# GSN – Gelsolin in Gallus gallus [O93510]

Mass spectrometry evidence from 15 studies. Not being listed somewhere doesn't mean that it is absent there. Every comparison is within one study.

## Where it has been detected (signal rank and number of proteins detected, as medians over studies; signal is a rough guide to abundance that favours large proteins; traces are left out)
embryonic fibroblasts | #97 of 2300 (1 study)
blood plasma | #47 of 410 (2 studies, 37 to 57)
bursa of Fabricius (Gallus gallus with Reticuloendotheliosis virus) | #200 of 5600 (1 study)
egg yolk | #23 of 58 (1 study)
brain | #450 of 6300 (1 study)
breast muscle | #180 of 840 (2 studies, 140 to 210)
skeletal muscle | #220 of 1000 (1 study)
midbrain | #580 of 5800 (1 study)
chondrogenic micromass culture | #640 of 5900 (1 study)
liver | #670 of 3300 (2 studies, 620 to 720)
DT40 cells | #1500 of 6100 (1 study)

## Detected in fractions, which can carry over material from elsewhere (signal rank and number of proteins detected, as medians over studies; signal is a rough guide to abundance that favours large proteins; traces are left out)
egg yolk, extracellular vesicles | #84 of 490 (1 study)
pectoralis major muscle, sarcoplasmic reticulum | #180 of 1700 (1 study)

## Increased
chondrogenic micromass cultures from chicken embryonic limb bud chondroprogenitor cells; day 15 vs day 1 of chondrogenic culture: 3.7× (n=3)
chondrogenic micromass cultures from chicken embryonic limb bud chondroprogenitor cells; day 6 vs day 1 of chondrogenic culture: 2.9× (n=3)